rsmI (Ribosomal RNA small subunit methyltransferase I) in Escherichia coli [P67087]

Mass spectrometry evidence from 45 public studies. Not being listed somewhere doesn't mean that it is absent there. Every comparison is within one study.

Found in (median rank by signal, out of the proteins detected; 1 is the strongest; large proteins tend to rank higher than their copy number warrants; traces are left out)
  cultured cells (Escherichia coli with Piromyces finnis): rank 380 of 1600 (1 study)
  cultured cells (Escherichia coli with Escherichia virus T7): rank 710 of 2700 (1 study)
  cultured cells: rank 980 of 2000 (37 studies, middle half 630 to 1100)
  cultured cells (Escherichia coli with Escherichia phage hildybeyeler): rank 1400 of 2400 (1 study)
  biofilm: rank 1400 of 2400 (1 study)

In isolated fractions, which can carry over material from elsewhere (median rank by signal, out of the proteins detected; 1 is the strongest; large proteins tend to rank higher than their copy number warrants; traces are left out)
  cultured cells, protein aggregates: rank 270 of 2400 (1 study)
  cultured cells, insoluble fraction: rank 330 of 1100 (1 study)

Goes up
  periplasmic hGH production (Hbp signal peptide) vs empty vector, in Escherichia coli W3110 Δrha cells carrying a rhamnose-inducible expression vector, grown in LB: 1.9× (n=3)
  early stationary phase vs exponential phase, in OOPS interphase (protein-RNA adducts) from UV-cross-linked Escherichia coli K-12 DH5α cells grown in M9LB medium: 1.3× (n=3)
  hfq deletion vs wild type, in Escherichia coli K-12 MG1655 cells grown in Gutnick minimal medium and nitrogen-starved for 24 h: 1.3× (n=3)
  nitroxoline-resistant mutant M10 vs wild type, in Escherichia coli ATCC 25922 grown to early stationary phase in Mueller-Hinton broth: 1.8× (n=4)
  K4M* strain vs K4e parental strain, during mevalonate production, in engineered formatotrophic Escherichia coli K4 strains carrying the mevalonate pathway plasmid: 2.4× (n=4)

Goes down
  editing-deficient IleRS vs wild-type IleRS, both with clpB deletion and norvaline added, in Escherichia coli K-12 cells: 1.6× (n=4)
  valine added vs no addition, editing-deficient IleRS with clpB deletion, in Escherichia coli K-12 cells: 1.5× (n=4)
  norvaline added vs no addition, editing-deficient IleRS with clpB deletion, in Escherichia coli K-12 cells: 1.7× (n=4)

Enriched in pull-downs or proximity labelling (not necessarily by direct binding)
  probe A-PM-P2 10 µM vs DMSO, in probe-labelled Escherichia coli K-12 cells, avidin pull-down: 120× (n=4)
  probe A-PM-P2 50 µM vs DMSO, in probe-labelled Escherichia coli K-12 cells, avidin pull-down: 570× (n=4)